Myxococcus xanthus MXAN_0817, Oxidoreductase, short chain dehydrogenase/reductase family [Q1DE43]

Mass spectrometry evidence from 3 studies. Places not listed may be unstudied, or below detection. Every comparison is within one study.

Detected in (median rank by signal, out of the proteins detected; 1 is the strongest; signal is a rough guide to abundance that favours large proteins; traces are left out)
  cultured cells; #1100 of 4300 (3 studies, 760 to 1100)

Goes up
  exponentially growing suspension cultures of Myxococcus xanthus DK1622 in CTT medium; ddiA deletion vs wild type: 1.9x (n=4)
  exponentially growing suspension cultures of Myxococcus xanthus DK1622 in CTT medium; ddiA deletion vs wild type, both treated with mitomycin C for 5 h: 2x (n=4)